# Bile acid composition of intestine from control mice on a choline-deficient high-fat diet

Intestinal tissue was taken from control mice with floxed but intact Tcf7l2 after eight weeks on a choline-deficient, amino acid-defined high-fat diet. Bile acids were extracted in methanol and quantified by targeted LC-MS/MS. In the gut, bacteria deconjugate taurine-linked bile acids and convert primary bile acids into secondary forms such as deoxycholic and lithocholic acid.

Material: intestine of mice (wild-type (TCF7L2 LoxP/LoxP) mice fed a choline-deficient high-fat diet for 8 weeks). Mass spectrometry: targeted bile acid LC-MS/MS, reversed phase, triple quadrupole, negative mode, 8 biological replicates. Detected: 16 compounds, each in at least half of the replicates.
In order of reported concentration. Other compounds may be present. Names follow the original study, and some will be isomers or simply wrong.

Tauro-beta-muricholic acid; Taurocholic acid; Cholic acid; Tauro-omega-muricholic acid; beta-Muricholic acid; Tauro-alpha-muricholic acid; Tauroursodeoxycholic acid; omega-Muricholic acid; Taurochenodeoxycholic acid; alpha-Muricholic acid; Taurodeoxycholic acid: detected in 6 of 8.
Taurohyodeoxycholic acid; Ursodeoxycholic acid; Chenodeoxycholic acid; Taurolithocholic acid; Hyodeoxycholic acid: detected in 5 of 8.

Taurine conjugates of beta-muricholic and cholic acid dominate, but unconjugated cholic acid and beta-muricholic acid also make up a noticeable share, consistent with bacterial deconjugation in the intestine.